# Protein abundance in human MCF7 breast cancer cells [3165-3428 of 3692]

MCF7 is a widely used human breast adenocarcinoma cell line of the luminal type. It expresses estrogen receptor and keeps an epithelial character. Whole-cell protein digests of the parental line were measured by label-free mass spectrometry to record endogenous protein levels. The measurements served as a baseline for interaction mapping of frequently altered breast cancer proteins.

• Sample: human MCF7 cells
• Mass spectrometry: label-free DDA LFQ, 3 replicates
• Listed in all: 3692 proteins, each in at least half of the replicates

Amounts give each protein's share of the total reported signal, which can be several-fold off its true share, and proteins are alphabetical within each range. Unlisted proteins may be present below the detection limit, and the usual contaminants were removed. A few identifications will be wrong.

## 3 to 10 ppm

| gene | accession | protein name |
| --- | --- | --- |
| AACS | Q86V21 | Acetoacetyl-CoA synthetase |
| ACOX3 | O15254 | Peroxisomal acyl-coenzyme A oxidase 3 |
| ACP2 | P11117 | Lysosomal acid phosphatase |
| ACSS3 | Q9H6R3 | Acyl-CoA synthetase short-chain family member 3, mitochondrial |
| ACTR10 | Q9NZ32 | Actin-related protein 10 |
| ADGRG1 | Q9Y653 | Adhesion G-protein coupled receptor G1 |
| ADIRF | Q15847 | Adipogenesis regulatory factor |
| AGL | P35573 | Glycogen debranching enzyme |
| AIFM2 | Q9BRQ8 | Ferroptosis suppressor protein 1 |
| AKAP9 | Q99996 | A-kinase anchor protein 9 |
| ANKLE2 | Q86XL3 | Ankyrin repeat and LEM domain-containing protein 2 |
| ANKRD52 | Q8NB46 | Serine/threonine-protein phosphatase 6 regulatory ankyrin repeat subunit C |
| ANO10 | Q9NW15 | Anoctamin-10 |
| ANXA9 | O76027 | Annexin A9 |
| AP3S1 | Q92572 | AP-3 complex subunit sigma-1 |
| APLP2 | Q06481 | Amyloid beta precursor like protein 2 |
| APOOL | Q6UXV4 | MICOS complex subunit MIC27 |
| APPL1 | Q9UKG1 | DCC-interacting protein 13-alpha |
| ARHGAP35 | Q9NRY4 | Rho GTPase-activating protein 35 |
| ARMC10 | Q8N2F6 | Armadillo repeat-containing protein 10 |
| ATAD3B | Q5T9A4 | ATPase family AAA domain-containing protein 3B |
| ATG7 | O95352 | Ubiquitin-like modifier-activating enzyme ATG7 |
| ATPAF1 | Q5TC12 | ATP synthase mitochondrial F1 complex assembly factor 1 |
| BABAM1 | Q9NWV8 | BRISC and BRCA1-A complex member 1 |
| BABAM2 | Q9NXR7 | BRISC and BRCA1-A complex member 2 |
| BAG2 | O95816 | BAG family molecular chaperone regulator 2 |
| BCKDHB | P21953 | 2-oxoisovalerate dehydrogenase subunit beta, mitochondrial |
| BCL2L13 | Q9BXK5 | Bcl-2-like protein 13 |
| BIRC6 | Q9NR09 | Dual E2 ubiquitin-conjugating enzyme/E3 ubiquitin-protein ligase BIRC6 |
| BSDC1 | Q9NW68 | BSD domain-containing protein 1 |
| CASKIN2 | Q8WXE0 | Caskin-2 |
| CASP6 | P55212 | Caspase-6 |
| CCDC97 | Q96F63 | Coiled-coil domain-containing protein 97 |
| CCN5 | O76076 | CCN family member 5 |
| CCZ1/CCZ1B | P86791 | Vacuolar fusion protein CCZ1 homolog |
| CDC34 | P49427 | Ubiquitin-conjugating enzyme E2 R1 |
| CDK12 | Q9NYV4 | Cyclin-dependent kinase 12 |
| CDK5 | Q00535 | Cyclin-dependent kinase 5 |
| CDS2 | O95674 | Phosphatidate cytidylyltransferase 2 |
| CGGBP1 | Q9UFW8 | CGG triplet repeat-binding protein 1 |
| CIP2A | Q8TCG1 | Protein CIP2A |
| CKS2 | P33552 | Cyclin-dependent kinases regulatory subunit 2 |
| CLK3 | P49761 | Dual specificity protein kinase CLK3 |
| CNOT11 | Q9UKZ1 | CCR4-NOT transcription complex subunit 11 |
| CNOT3 | O75175 | CCR4-NOT transcription complex subunit 3 |
| CNOT9 | Q92600 | CCR4-NOT transcription complex subunit 9 |
| COG1 | Q8WTW3 | Conserved oligomeric Golgi complex subunit 1 |
| COG3 | Q96JB2 | Conserved oligomeric Golgi complex subunit 3 |
| COG4 | Q9H9E3 | Conserved oligomeric Golgi complex subunit 4 |
| COG6 | Q9Y2V7 | Conserved oligomeric Golgi complex subunit 6 |
| COG7 | P83436 | Conserved oligomeric Golgi complex subunit 7 |
| COPS7B | Q9H9Q2 | COP9 signalosome complex subunit 7b |
| COX11 | Q9Y6N1 | Cytochrome c oxidase assembly protein COX11, mitochondrial |
| CPPED1 | Q9BRF8 | Serine/threonine-protein phosphatase CPPED1 |
| CPSF4 | O95639 | Cleavage and polyadenylation specificity factor subunit 4 |
| CREG1 | O75629 | Protein CREG1 |
| CWF19L1 | Q69YN2 | CWF19-like protein 1 |
| CYB561 | P49447 | Transmembrane ascorbate-dependent reductase CYB561 |
| CYP1B1 | Q16678 | Cytochrome P450 1B1 |
| DCAF1 | Q9Y4B6 | DDB1- and CUL4-associated factor 1 |
| DCLK1 | O15075 | Serine/threonine-protein kinase DCLK1 |
| DDX10 | Q13206 | Probable ATP-dependent RNA helicase DDX10 |
| DDX31 | Q9H8H2 | ATP-dependent DNA helicase DDX31 |
| DERL2 | Q9GZP9 | Derlin-2 |
| DHX37 | Q8IY37 | Probable ATP-dependent RNA helicase DHX37 |
| DLGAP4 | Q9Y2H0 | Disks large-associated protein 4 |
| DNLZ | Q5SXM8 | DNL-type zinc finger protein |
| DNMBP | Q6XZF7 | Dynamin-binding protein |
| DOHH | Q9BU89 | Deoxyhypusine hydroxylase |
| DPP9 | Q86TI2 | Dipeptidyl peptidase 9 |
| DR1 | Q01658 | Protein Dr1 |
| DUSP23 | Q9BVJ7 | Dual specificity protein phosphatase 23 |
| DYNLT1 | P63172 | Dynein light chain Tctex-type 1 |
| ECI2 | O75521 | Enoyl-CoA delta isomerase 2 |
| ECSIT | Q9BQ95 | Evolutionarily conserved signaling intermediate in Toll pathway, mitochondrial |
| EEFSEC | P57772 | Selenocysteine-specific elongation factor |
| EML1 | O00423 | Echinoderm microtubule-associated protein-like 1 |
| ENDOG | Q14249 | Endonuclease G, mitochondrial |
| ENPP1 | P22413 | Ectonucleotide pyrophosphatase/phosphodiesterase family member 1 |
| EPHB3 | P54753 | Ephrin type-B receptor 3 |
| EPS8 | Q12929 | Epidermal growth factor receptor kinase substrate 8 |
| EPS8L1 | Q8TE68 | Epidermal growth factor receptor kinase substrate 8-like protein 1 |
| ERAL1 | O75616 | GTPase Era, mitochondrial |
| ERCC3 | P19447 | General transcription and DNA repair factor IIH helicase/translocase subunit XPB |
| ERLEC1 | Q96DZ1 | Endoplasmic reticulum lectin 1 |
| EXOC1 | Q9NV70 | Exocyst complex component 1 |
| FAF1 | Q9UNN5 | FAS-associated factor 1 |
| FHL1 | Q13642 | Four and a half LIM domains protein 1 |
| FOXK1 | P85037 | Forkhead box protein K1 |
| FUCA1 | P04066 | Tissue alpha-L-fucosidase |
| FYTTD1 | Q96QD9 | UAP56-interacting factor |
| GABPA | Q06546 | GA-binding protein alpha chain |
| GGCX | P38435 | Vitamin K-dependent gamma-carboxylase |
| GGH | Q92820 | Gamma-glutamyl hydrolase |
| GLUL | P15104 | Glutamine synthetase |
| GM2A | P17900 | Ganglioside GM2 activator |
| GNAQ | P50148 | Guanine nucleotide-binding protein G(q) subunit alpha |
| GON7 | Q9BXV9 | EKC/KEOPS complex subunit GON7 |
| GPHN | Q9NQX3 | Gephyrin |
| GPR89B/GPR89A | P0CG08 | Golgi pH regulator B |
| GTF2H4 | Q92759 | General transcription factor IIH subunit 4 |
| HEATR5B | Q9P2D3 | HEAT repeat-containing protein 5B |
| HERC4 | Q5GLZ8 | Probable E3 ubiquitin-protein ligase HERC4 |
| HINT3 | Q9NQE9 | Adenosine 5'-monophosphoramidase HINT3 |
| HMGN3 | Q15651 | High mobility group nucleosome-binding domain-containing protein 3 |
| IBA57 | Q5T440 | Iron-sulfur cluster assembly factor IBA57, mitochondrial |
| INTS13 | Q9NVM9 | Integrator complex subunit 13 |
| INTS14 | Q96SY0 | Integrator complex subunit 14 |
| INTS4 | Q96HW7 | Integrator complex subunit 4 |
| IQGAP3 | Q86VI3 | Ras GTPase-activating-like protein IQGAP3 |
| JMJD6 | Q6NYC1 | Bifunctional arginine demethylase and lysyl-hydroxylase JMJD6 |
| KCMF1 | Q9P0J7 | E3 ubiquitin-protein ligase KCMF1 |
| KIAA2013 | Q8IYS2 | Uncharacterized protein KIAA2013 |
| LCMT1 | Q9UIC8 | Leucine carboxyl methyltransferase 1 |
| LMO7 | Q8WWI1 | LIM domain only protein 7 |
| LRSAM1 | Q6UWE0 | E3 ubiquitin-protein ligase LRSAM1 |
| MAN1A2 | O60476 | Mannosyl-oligosaccharide 1,2-alpha-mannosidase IB |
| MAP1LC3B/MAP1LC3B2/MAP1LC3A | Q9GZQ8 | Microtubule-associated protein 1 light chain 3 beta |
| MAP2K3 | P46734 | Dual specificity mitogen-activated protein kinase kinase 3 |
| MAP2K4 | P45985 | Dual specificity mitogen-activated protein kinase kinase 4 |
| MCFD2 | Q8NI22 | Multiple coagulation factor deficiency protein 2 |
| MED15 | Q96RN5 | Mediator of RNA polymerase II transcription subunit 15 |
| METTL3 | Q86U44 | N(6)-adenosine-methyltransferase catalytic subunit METTL3 |
| MFN2 | O95140 | Mitofusin-2 |
| MFSD10 | Q14728 | Major facilitator superfamily domain-containing protein 10 |
| MGAT2 | Q10469 | Alpha-1,6-mannosyl-glycoprotein 2-beta-N-acetylglucosaminyltransferase |
| MIA2 | Q96PC5 | Melanoma inhibitory activity protein 2 |
| MISP3 | Q96FF7 | Uncharacterized protein MISP3 |
| MOCS2 | O96007 | Molybdopterin synthase catalytic subunit |
| MORF4L2 | Q15014 | Mortality factor 4-like protein 2 |
| MPC2 | O95563 | Mitochondrial pyruvate carrier 2 |
| MPHOSPH8 | Q99549 | M-phase phosphoprotein 8 |
| MRPL17 | Q9NRX2 | Large ribosomal subunit protein bL17m |
| MRPL54 | Q6P161 | Large ribosomal subunit protein mL54 |
| MRPS10 | P82664 | Small ribosomal subunit protein uS10m |
| MRPS14 | O60783 | Small ribosomal subunit protein uS14m |
| MRTFB | Q9ULH7 | Myocardin-related transcription factor B |
| MSRA | Q9UJ68 | Mitochondrial peptide methionine sulfoxide reductase |
| MSRB2 | Q9Y3D2 | Methionine-R-sulfoxide reductase B2, mitochondrial |
| MYO5A | Q9Y4I1 | Unconventional myosin-Va |
| NADK2 | Q4G0N4 | NAD kinase 2, mitochondrial |
| NARS2 | Q96I59 | Asparaginyl-tRNA synthetase |
| NCBP2AS2 | Q69YL0 | Protein NCBP2AS2 |
| NCOR1 | O75376 | Nuclear receptor corepressor 1 |
| NDC1 | Q9BTX1 | Nucleoporin NDC1 |
| NDUFA11 | Q86Y39 | NADH dehydrogenase [ubiquinone] 1 alpha subcomplex subunit 11 |
| NDUFAF4 | Q9P032 | NADH dehydrogenase [ubiquinone] 1 alpha subcomplex assembly factor 4 |
| NFIC | P08651 | Nuclear factor 1 C-type |
| NGDN | Q8NEJ9 | Neuroguidin |
| NHSL3 | Q9P206 | NHS-like protein 3 |
| NOB1 | Q9ULX3 | RNA-binding protein NOB1 |
| NT5DC2 | Q9H857 | 5'-nucleotidase domain-containing protein 2 |
| NUDCD3 | Q8IVD9 | NudC domain-containing protein 3 |
| NUDT14 | O95848 | Uridine diphosphate glucose pyrophosphatase NUDT14 |
| NVL | O15381 | Nuclear valosin-containing protein-like |
| OSBPL9 | Q96SU4 | Oxysterol-binding protein-related protein 9 |
| OSGEP | Q9NPF4 | tRNA N6-adenosine threonylcarbamoyltransferase |
| OXSM | Q9NWU1 | 3-oxoacyl-[acyl-carrier-protein] synthase, mitochondrial |
| PARVA | Q9NVD7 | Alpha-parvin |
| PCF11 | O94913 | Pre-mRNA cleavage complex 2 protein Pcf11 |
| PCID2 | Q5JVF3 | PCI domain-containing protein 2 |
| PCYOX1L | Q8NBM8 | Prenylcysteine oxidase 1-like |
| PDP1 | Q9P0J1 | [Pyruvate dehydrogenase [acetyl-transferring]]-phosphatase 1, mitochondrial |
| PDZD11 | Q5EBL8 | PDZ domain-containing protein 11 |
| PEDS1 | A5PLL7 | Plasmanylethanolamine desaturase 1 |
| PHF14 | O94880 | PHD finger protein 14 |
| PHF6 | Q8IWS0 | PHD finger protein 6 |
| PIGU | Q9H490 | GPI-anchor transamidase component PIGU |
| PLOD1 | Q02809 | Procollagen-lysine,2-oxoglutarate 5-dioxygenase 1 |
| PLXNB2 | O15031 | Plexin-B2 |
| POLD3 | Q15054 | DNA polymerase delta subunit 3 |
| POLR2D | O15514 | DNA-directed RNA polymerase II subunit RPB4 |
| PPM1H | Q9ULR3 | Protein phosphatase 1H |
| PPP1R11 | O60927 | E3 ubiquitin-protein ligase PPP1R11 |
| PREPL | Q4J6C6 | Prolyl endopeptidase-like |
| PRIM1 | P49642 | DNA primase small subunit |
| PRRC2B | Q5JSZ5 | Protein PRRC2B |
| PRUNE1 | Q86TP1 | Exopolyphosphatase PRUNE1 |
| PTGR2 | Q8N8N7 | Prostaglandin reductase 2 |
| PTK7 | Q13308 | Inactive tyrosine-protein kinase 7 |
| QTRT1 | Q9BXR0 | Queuine tRNA-ribosyltransferase catalytic subunit 1 |
| RAB6C | Q9H0N0 | Ras-related protein Rab-6C |
| RABAC1 | Q9UI14 | Prenylated Rab acceptor protein 1 |
| RAP1A | P62834 | Ras-related protein Rap-1A |
| RAPH1 | Q70E73 | Ras-associated and pleckstrin homology domains-containing protein 1 |
| RARS2 | Q5T160 | Probable arginine--tRNA ligase, mitochondrial |
| RCC1L | Q96I51 | RCC1-like G exchanging factor-like protein |
| REXO4 | Q9GZR2 | RNA exonuclease 4 |
| RFX1 | P22670 | MHC class II regulatory factor RFX1 |
| RHOBTB3 | O94955 | Rho-related BTB domain-containing protein 3 |
| RIPK1 | Q13546 | Receptor-interacting serine/threonine-protein kinase 1 |
| RMND1 | Q9NWS8 | Required for meiotic nuclear division protein 1 homolog |
| RNASEH2A | O75792 | Ribonuclease H2 subunit A |
| RNASEH2C | Q8TDP1 | Ribonuclease H2 subunit C |
| RNF113A | O15541 | E3 ubiquitin-protein ligase RNF113A |
| RNMT | O43148 | mRNA cap guanine-N(7) methyltransferase |
| RPP40 | O75818 | Ribonuclease P protein subunit p40 |
| RRAGA | Q7L523 | Ras-related GTP-binding protein A |
| RTCA | O00442 | RNA 3'-terminal phosphate cyclase |
| SAP130 | Q9H0E3 | Histone deacetylase complex subunit SAP130 |
| SELENOI | Q9C0D9 | Ethanolaminephosphotransferase 1 |
| SEMA3C | Q99985 | Semaphorin-3C |
| SERPINA3 | P01011 | Alpha-1-antichymotrypsin |
| SH3GLB1 | Q9Y371 | Endophilin-B1 |
| SIGIRR | Q6IA17 | Single Ig IL-1-related receptor |
| SLC25A32 | Q9H2D1 | Solute carrier family 25 member 32 |
| SLC67A1 | Q96BI1 | Solute carrier family 67 member A1 |
| SLX9 | Q9NSI2 | Ribosome biogenesis protein SLX9 homolog |
| SNX4 | O95219 | Sorting nexin-4 |
| SPC25 | Q9HBM1 | Kinetochore protein Spc25 |
| SPECC1L | Q69YQ0 | Cytospin-A |
| ST3GAL1 | Q11201 | CMP-N-acetylneuraminate-beta-galactosamide-alpha-2,3-sialyltransferase 1 |
| STEAP3 | Q658P3 | Metalloreductase STEAP3 |
| STK4 | Q13043 | Serine/threonine-protein kinase 4 |
| STRIP1 | Q5VSL9 | Striatin-interacting protein 1 |
| STRN3 | Q13033 | Striatin-3 |
| SUN2 | Q9UH99 | SUN domain-containing protein 2 |
| SURF1 | Q15526 | Surfeit locus protein 1 |
| SWAP70 | Q9UH65 | Switch-associated protein 70 |
| TAF4 | O00268 | Transcription initiation factor TFIID subunit 4 |
| TAF6 | P49848 | Transcription initiation factor TFIID subunit 6 |
| THOC1 | Q96FV9 | THO complex subunit 1 |
| TIMM29 | Q9BSF4 | Mitochondrial import inner membrane translocase subunit Tim29 |
| TMEM126A | Q9H061 | Transmembrane protein 126A |
| TMEM263 | Q8WUH6 | Transmembrane protein 263 |
| TMEM38B | Q9NVV0 | Trimeric intracellular cation channel type B |
| TMTC3 | Q6ZXV5 | Protein O-mannosyl-transferase TMTC3 |
| TOLLIP | Q9H0E2 | Toll-interacting protein |
| TRADD | Q15628 | Tumor necrosis factor receptor type 1-associated DEATH domain protein |
| TRAPPC5 | Q8IUR0 | Trafficking protein particle complex subunit 5 |
| TRIM26 | Q12899 | Tripartite motif-containing protein 26 |
| TRMT61A | Q96FX7 | tRNA (adenine(58)-N(1))-methyltransferase catalytic subunit TRMT61A |
| TSEN34 | Q9BSV6 | tRNA-splicing endonuclease subunit Sen34 |
| TUBGCP2 | Q9BSJ2 | Gamma-tubulin complex component 2 |
| UBAP2 | Q5T6F2 | Ubiquitin-associated protein 2 |
| UBE4B | O95155 | Ubiquitin conjugation factor E4 B |
| UCK2 | Q9BZX2 | Uridine-cytidine kinase 2 |
| UFSP2 | Q9NUQ7 | Ufm1-specific protease 2 |
| URB1 | O60287 | Nucleolar pre-ribosomal-associated protein 1 |
| USP11 | P51784 | Ubiquitin carboxyl-terminal hydrolase 11 |
| UTP23 | Q9BRU9 | rRNA-processing protein UTP23 homolog |
| UTP6 | Q9NYH9 | U3 small nucleolar RNA-associated protein 6 homolog |
| VANGL1 | Q8TAA9 | Vang-like protein 1 |
| VIPAS39 | Q9H9C1 | Spermatogenesis-defective protein 39 homolog |
| VPS18 | Q9P253 | Vacuolar protein sorting-associated protein 18 homolog |
| VPS33B | Q9H267 | Vacuolar protein sorting-associated protein 33B |
| VPS51 | Q9UID3 | Vacuolar protein sorting-associated protein 51 homolog |
| VTI1B | Q9UEU0 | Vesicle transport through interaction with t-SNAREs homolog 1B |
| VWA8 | A3KMH1 | von Willebrand factor A domain-containing protein 8 |
| WAC | Q9BTA9 | WW domain-containing adapter protein with coiled-coil |
| WAPL | Q7Z5K2 | Wings apart-like protein homolog |
| WASHC5 | Q12768 | WASH complex subunit 5 |
| WDR11 | Q9BZH6 | WD repeat-containing protein 11 |
| WDR44 | Q5JSH3 | WD repeat-containing protein 44 |
| WDR55 | Q9H6Y2 | WD repeat-containing protein 55 |
| XPC | Q01831 | DNA repair protein complementing XP-C cells |
| XPNPEP3 | Q9NQH7 | Xaa-Pro aminopeptidase 3 |
| YIPF6 | Q96EC8 | Protein YIPF6 |
| YRDC | Q86U90 | Threonylcarbamoyl-AMP synthase |
| ZBTB7A | O95365 | Zinc finger and BTB domain-containing protein 7A |
| ZBTB7B | O15156 | Zinc finger and BTB domain-containing protein 7B |
| ZGPAT | Q8N5A5 | Zinc finger CCCH-type with G patch domain-containing protein |
| ZNF316 | A6NFI3 | Zinc finger protein 316 |
| ZZEF1 | O43149 | Zinc finger ZZ-type and EF-hand domain-containing protein 1 |